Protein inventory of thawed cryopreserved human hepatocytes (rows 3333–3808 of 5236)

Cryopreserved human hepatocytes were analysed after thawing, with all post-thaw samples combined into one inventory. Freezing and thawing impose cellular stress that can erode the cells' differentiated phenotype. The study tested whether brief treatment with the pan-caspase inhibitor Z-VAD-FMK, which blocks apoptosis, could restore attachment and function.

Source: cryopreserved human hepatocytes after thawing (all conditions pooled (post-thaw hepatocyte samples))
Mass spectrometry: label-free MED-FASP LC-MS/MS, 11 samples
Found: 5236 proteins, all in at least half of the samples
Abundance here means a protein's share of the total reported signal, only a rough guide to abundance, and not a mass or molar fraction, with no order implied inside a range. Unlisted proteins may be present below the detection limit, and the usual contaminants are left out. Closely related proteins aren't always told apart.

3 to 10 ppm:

AAMDC
AARSD1
ABCG5
ABHD12
ABRACL
AFG1L
AFM
AGA
AGO3
AIP
AKAP8
AKAP9
ALG10/ALG10B
ALG14
ALPL
ANKRD35
ANP32B
ANXA1
ANXA13
AP1S1
AP3S1
APOA5
ARL3
ARMC8
ARVCF
ASCC1
ATG2B
ATG7
ATP2B2
ATP6V1F
ATP6V1G1
ATP6V1H
ATP7A
BAG1
BAG5
BAIAP2L1
BCAS2
BCAT2
BCHE
BCL2L1
BNIP1
BOP1
BORCS6
BRCC3
BST2
BTN3A3
BUD23
BYSL
C19orf25
CAPN2
CASP6
CCDC25
CCDC86
CCNK
CD40
CD63
CDC42EP1
CDHR5
CDK2
CDV3
CEBPZOS
CEMIP2
CFAP20
CHD2
CHMP4B
CHST13
CIAPIN1
CLASP2
CLCN7
CLDN3
CMTM4
CMTM6
CNEP1R1
COA4
COG4
COG7
COIL
COMMD3
COPS8
CORO1A
COX15
COX17
CRADD
CRIP2
CRK
CRP
CSK
CSNK1G3/CSNK1G2
CTCF
CTR9
CYP7A1
DAP
DCAF13
DCUN1D1
DDB2
DDC
DDX3Y
DDX60
DENND10/DENND10P1
DHFR
DHRS13
DICER1
DMAP1
DNAJB4
DNAJC5
DPYSL2
DRG2
DUSP3
DYNC1LI2
DYNLRB1
EEPD1
EFR3A
EGLN1
EIF1B/EIF1
ELMO1
ELOVL1
ELP1
EMC4
ENSA
ENTPD8
ERBB2
ERCC3
ERI3
ESPN
EXOC2
EXOC7
EXOSC3
EXOSC4
EXOSC6
EXOSC9
F11
FAM114A2
FAM234A
FASTKD1
FBXO22
FEN1
FHIP1B
FNDC3B
FNTA
FOCAD
FOSB
FUNDC1
FXR2
FYTTD1
GADD45GIP1
GATAD2B
GATC
GEMIN5
GGACT
GIGYF2
GM2A
GNL3
GOLPH3
GOLT1B
GPD2
GPR180
GPRC5C
GRB2
GRK6/GRK5
GRWD1
GSN
GSTM2
GTF3C4
GTPBP6
GXYLT1
HBS1L
HEATR5B
HELZ2
HGSNAT
HIGD1A
HMBS
HNF4A
HS1BP3
HSPA4L
HYI
IAH1
IFIT3
IGFBP2
IGLC3/IGLC2/IGLC7/…
IMP4
INS-IGF2/INS
INTS13
INTS6
IPO4
IQGAP1
IRF2BP2
IRS1
ITGB5
ITSN2
KHDRBS3
KIF1C
KRR1
L3HYPDH
LAMTOR2
LANCL1
LCP1
LDLR
LEMD3
LEPR
LIPC
LPIN2
LRRC40
LSG1
LSM1
LSM12
LSM7
LTN1
LUC7L2
LYRM7
LZIC
MAD1L1
MAN1A2
MAN1B1
MAN2B2
MAP1S
MAP2K2
MARCKS
MASP2
MCM5
MCM6
ME1
MED4
MFSD9
MIEF1
MINPP1
MMS19
MPG
MPHOSPH10
MPV17
MRM2
MRM3
MRPL33
MRPL51
MRPL54
MRPL58
MRPS21
MSH2
MTERF4
MTFMT
MTFR1
MTO1
MUL1
MYD88
NAP1L1
NBEAL2
NCBP3
NDUFAF3
NDUFAF5
NEDD8/MDP1
NEMF
NFIL3
NFKB1
NGDN
NID1
NIF3L1
NMRAL1
NOC4L
NOL10
NOL7
NOP16
NOS1AP
NPTN
NSA2
NSUN5
NT5C3A
NUBP2
NUDCD2
NUDT12
NUMB
NUP37
OGA
OSBPL9
OSGEPL1
P3H1
PALS1
PANK4
PARN
PAWR
PBDC1
PCBD2
PCNP
PDE4DIP
PDZD8
PEF1
PELO
PFDN5
PHACTR4
PID1
PIK3R1
PIP4K2C
PITPNA
PKN2
PLCD1
PLEKHA4
PLIN5
PLOD1
PLXNB1
PNO1
PNPLA7
POGLUT1
POGZ
POLB
POLR1C
POLR1E
POLRMT
POP1
PPFIBP2
PPIH
PPM1K
PPP1R10
PPP1R16A
PPP2R5A
PPP2R5D
PPP5C
PPWD1
PRG2
PRG4
PRORP
PROSER2
PRP4K
PSIP1
PSMF1
PSPH
PTDSS1
PTDSS2
PTK2B
PWP2
QTRT1
RAB11FIP1
RABEP2
RALBP1
RALGAPB
RANBP10
RBBP7
RBCK1
RBM42
RELCH
RFC3
RFC4
RHBDD2
RHEB
RINT1
RIOX1
RIPK1
RNF20
RNF5
RPA3
RPL39/RPL39P5
RPP38
RPS6KA3/RPS6KA6
RPTOR
RRAGC/RRAGD
RRAS
RRP1B
RRP9
RTCA
RTN2
RTP3
RXRA
S100A4
SAE1
SARAF
SC5D
SCAF11
SCFD2
SDCBP
SEC22A
SEPHS1
SERPINA7
SERPINB8
SFT2D3
SGPP1
SH3GL1/SH3GL2
SIL1
SLC15A4
SLC17A5
SLC23A1
SLC28A1
SLC2A9
SLC30A6
SLC35A1
SLC35C1
SLC4A1
SLC4A4
SLK
SMG8
SMIM1
SMS
SNRPB2
SNTB2
SNX18
SNX4
SPAG7
SPG21
SPTLC1
SRBD1
SRI
ST3GAL1
STK11IP
STK24
STRN3
STX17
SULT1A4/SULT1A3
SUN1
SURF6
SYS1
SYTL4
TAOK3
TASOR
TATDN1
TBC1D15
TBC1D9B
TCAIM
TCF25
TDRKH
TEFM
TEX2
TFIP11
THEM4
THOC1
TIMM22
TLN2
TMEM106B
TMEM53
TNPO3
TOM1L1
TRA2A
TRIM14
TRIM21
TRMT1L
TRMT2A
TRNT1
TRRAP
TSG101
TSNAX
TUT7
TXNDC15
TXNL4A
TYSND1
UBA2
UBAP2L
UBE2M
UBE2V2/UBE2V1
UBL4A
UBQLN2
UBQLN4
UBR2
UBXN8
UFC1
UNG
UROD
UTP14A
UTP15
UTP20
VAMP5
VCPIP1
VIRMA
VPS45
VPS53
WDR11
WDR24
WDR3
WDR77
WDR91
WNK1
XRCC1
YIF1B
YIPF4
YTHDC1
ZCCHC8
ZFP91
ZFYVE19
ZNF22
ZNF512
ZNF787
ZSCAN29